hom1 – homoserine dehydrogenase in Haloferax volcanii

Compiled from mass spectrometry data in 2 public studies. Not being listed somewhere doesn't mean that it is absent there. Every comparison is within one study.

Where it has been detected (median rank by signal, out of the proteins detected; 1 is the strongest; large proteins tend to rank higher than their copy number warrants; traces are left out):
- cultured cells	#760 of 2200 (1 study)

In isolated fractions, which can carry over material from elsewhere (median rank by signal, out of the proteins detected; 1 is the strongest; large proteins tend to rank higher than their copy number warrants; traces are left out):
- cultured cells, soluble fraction	#150 of 2200 (1 study)
- cultured cells, membranes	#290 of 2200 (1 study)